Title: Escherichia coli Cytidine deaminase (cdd)

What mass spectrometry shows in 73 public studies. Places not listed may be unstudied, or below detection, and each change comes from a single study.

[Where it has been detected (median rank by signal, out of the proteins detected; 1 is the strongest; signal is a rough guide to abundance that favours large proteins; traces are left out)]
cultured cells (Escherichia coli with Escherichia virus T7): #450 of 2700 (1 study)
cultured cells (Escherichia coli with Eggerthella lenta): #310 of 1300 (1 study)
adhered cells: #370 of 1000 (1 study)
cultured cells (Escherichia coli with Escherichia phage hildybeyeler): #670 of 2400 (1 study)
cultured cells: #590 of 1700 (66 studies, middle half 420 to 810)
biofilm: #840 of 2100 (2 studies, 530 to 1200)
cultured cells (Escherichia coli with Piromyces finnis): #850 of 1600 (1 study)

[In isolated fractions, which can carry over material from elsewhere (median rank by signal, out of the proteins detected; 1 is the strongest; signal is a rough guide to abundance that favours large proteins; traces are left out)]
cultured cells, insoluble fraction: #330 of 1100 (1 study)

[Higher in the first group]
editing-deficient IleRS vs wild-type IleRS, both with clpB deletion and valine added [Escherichia coli K-12 cells]: 1.7-fold (n=4)
editing-deficient IleRS vs wild-type IleRS, both with clpB deletion and norvaline added [Escherichia coli K-12 cells]: 3.4-fold (n=4)
valine added vs no addition, editing-deficient IleRS with clpB deletion [Escherichia coli K-12 cells]: 1.8-fold (n=4)
norvaline added vs no addition, editing-deficient IleRS with clpB deletion [Escherichia coli K-12 cells]: 2.8-fold (n=4); this study has 2 more such comparisons
fur deletion vs wild type, anaerobic growth [uropathogenic Escherichia coli CFT073 cells grown in MOPS glucose minimal medium]: 1.6-fold (n=3)
carbon starvation (4 h in M9 salts without carbon) vs exponential growth in LB [Escherichia coli K-12 cultures grown in LB]: 1.8-fold (n=2)
early stationary phase vs exponential phase [Escherichia coli K-12 DH5α cells grown in M9LB medium]: 1.7-fold (n=3)
early stationary phase vs exponential phase [OOPS interphase (protein-RNA adducts) from UV-cross-linked Escherichia coli K-12 DH5α cells grown in M9LB medium]: 1.8-fold (n=3)
2,2'-dipyridyl (iron chelation) vs no chelator, in tusA deletion [Escherichia coli BW25113 cells grown anaerobically in LB with nitrate]: 1.7-fold (n=3)
K4M* strain vs K4e parental strain [engineered formatotrophic Escherichia coli K4 strains]: 1.5-fold (n=3)
evolved K4Me1 vs K4e parental strain [engineered formatotrophic Escherichia coli K4 strains]: 1.6-fold (n=3)
Resc4 expression vs natural metC expression [soluble fraction of E. coli delta metC cells grown in minimal medium to stationary phase]: 1.6-fold (n=3)

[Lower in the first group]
soft HA gel (44 Pa) vs stiffer HA gel (2 kPa) [Escherichia coli K-12 cells adhered for 3 h to hyaluronic acid hydrogels]: 1.5-fold (n=3)
L31 deletion vs wild type [Escherichia coli K-12 MG1655 cells]: 2-fold (n=3)
pta mutant vs wild type [Escherichia coli cells]: 1.6-fold (n=3)
periplasmic hGH production (Hbp signal peptide) vs empty vector [Escherichia coli W3110 Δrha cells carrying a rhamnose-inducible expression vector, grown in LB]: 2.4-fold (n=3)
periplasmic hGH production (OmpA signal peptide) vs empty vector [Escherichia coli W3110 Δrha cells carrying a rhamnose-inducible expression vector, grown in LB]: 2.6-fold (n=3)
90 min outgrowth vs stationary phase (0 min) [Escherichia coli K-12 cells growing in LB]: 3.4-fold (n=2)
hfq deletion vs wild type [Escherichia coli K-12 MG1655 cells grown in Gutnick minimal medium and nitrogen-starved for 24 h]: 1.8-fold (n=3)
evolved K4Me2 vs K4e parental strain, during mevalonate production [engineered formatotrophic Escherichia coli K4 strains carrying the mevalonate pathway plasmid]: 1.8-fold (n=4)
glucose plus casamino acids vs glucose only, strain LY177 [Escherichia coli cells grown in M9 minimal medium]: 1.7-fold (n=3)

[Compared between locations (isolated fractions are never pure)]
outer membrane vesicles vs parent whole bacteria [Escherichia coli cultured cells]: 10-fold lower (n=3)